== Pkp1 Plakophilin 1 in Rattus norvegicus [D3ZY51] ==

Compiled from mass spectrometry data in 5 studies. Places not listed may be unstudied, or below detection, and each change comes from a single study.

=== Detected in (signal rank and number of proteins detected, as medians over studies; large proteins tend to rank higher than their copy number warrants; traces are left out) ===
skin	#500 of 780 (1 study)
submandibular gland	#1800 of 4700 (1 study)
spinal cord	#3500 of 7100 (1 study)

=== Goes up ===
bile acid diet (1% w/w, 10 days) vs control diet [colonic epithelial cells isolated from male Wistar Munich rats]: 1.3× (n=5)

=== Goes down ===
1 day of differentiation vs undifferentiated myoblasts [membrane-enriched fraction of rat L6 myoblast cell line differentiated into myotubes]: 1.5× (n=3)
3 days of differentiation vs undifferentiated myoblasts [membrane-enriched fraction of rat L6 myoblast cell line differentiated into myotubes]: 2.2× (n=3)
7-day myotubes vs undifferentiated myoblasts [membrane-enriched fraction of rat L6 myoblast cell line differentiated into myotubes]: 3× (n=3)